**Slc25a37 Mitoferrin-1 in Mus musculus**

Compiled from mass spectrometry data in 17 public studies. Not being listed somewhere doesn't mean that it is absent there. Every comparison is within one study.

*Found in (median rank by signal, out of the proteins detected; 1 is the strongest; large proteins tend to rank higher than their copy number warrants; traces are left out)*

  reticulocytes  #700 of 2000 (1 study)
  Hepa 1-6 cells  #1900 of 7800 (1 study)
  bone marrow  #2300 of 6200 (3 studies, 1700 to 2800)
  spleen  #2600 of 7800 (6 studies, 2200 to 5400)
  forearm bone  #3200 of 6400 (1 study)
  femur  #3200 of 6200 (1 study)
  calvaria  #3100 of 4600 (1 study)
  pelvis  #3700 of 6100 (1 study)
  spinal cord macrophages  #5500 of 8400 (1 study)
  colon epithelial cells  #5400 of 7700 (1 study)

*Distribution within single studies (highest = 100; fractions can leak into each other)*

  fractions of 4T1 cells: blebbisomes 100, motile vesicles 44, 2800 g pellet 8

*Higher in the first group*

  wild-type C. rodentium-attached cells (6 dpi) vs uninfected — EpCAM+ colonic epithelial cells sorted from distal colon of C57BL/6 mice — 2.5× (n=3)
  CRM12 C. rodentium-attached cells (6 dpi) vs uninfected — EpCAM+ colonic epithelial cells sorted from distal colon of C57BL/6 mice — 2.8× (n=3)
  C. rodentium-attached vs non-attached cells, CRM12 infection at 6 dpi — EpCAM+ colonic epithelial cells sorted from distal colon of C57BL/6 mice — 1.7× (n=3)
  LPS (24 h) vs untreated, in wild type cells — immortalized adult-derived mouse microglial (IMG) cells — 2.6× (n=3)

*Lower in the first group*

  adenine-induced chronic kidney disease vs control diet, both vehicle-treated — tibial bone marrow of adult male C57BL/6JCrl mice — 1.8× (n=5)
  4 weeks vs 1 week of age — spleen of C57BL/6J mice — 1.7× (n=10)

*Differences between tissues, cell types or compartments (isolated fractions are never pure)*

  nucleus vs whole cell input — mouse neural stem cells — 2.4× higher (n=4)